**Transmembrane protein (TGGT1_289380) in Toxoplasma gondii**

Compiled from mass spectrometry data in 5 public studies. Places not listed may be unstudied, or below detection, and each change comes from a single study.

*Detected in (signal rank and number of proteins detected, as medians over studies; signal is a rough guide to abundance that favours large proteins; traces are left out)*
- tachyzoites | #1000 of 4800 (2 studies, 760 to 1300)
- cultured cells | #810 of 2600 (1 study)

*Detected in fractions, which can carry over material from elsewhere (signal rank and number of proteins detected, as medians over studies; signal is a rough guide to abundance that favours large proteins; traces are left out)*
- tachyzoites, secreted proteins | #130 of 610 (1 study)

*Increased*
- Toxoplasma gondii infection vs uninfected [cultured human cells]: quantified only in infected (n=6)